Title: Mus musculus Fbxw25 (F-box and WD-40 domain protein 25) [F7C9P2]

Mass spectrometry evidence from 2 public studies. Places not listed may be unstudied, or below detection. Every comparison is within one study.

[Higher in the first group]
* oocytes isolated from mouse ovaries; postnatal day 15 vs day 10: 2.2-fold (n=6)

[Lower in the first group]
* oocyte-like cells (mini-oocytes) induced in culture from mouse embryonic stem cells vs fully grown oocytes collected from ovaries of mice; 4F mini-oocytes (day 21) vs in vivo fully grown oocytes: quantified only in In vivo oocytes (n=3)
* oocyte-like cells (mini-oocytes) induced in culture from mouse embryonic stem cells vs fully grown oocytes collected from ovaries of mice; 8F mini-oocytes (day 21) vs in vivo fully grown oocytes: quantified only in In vivo oocytes (n=3)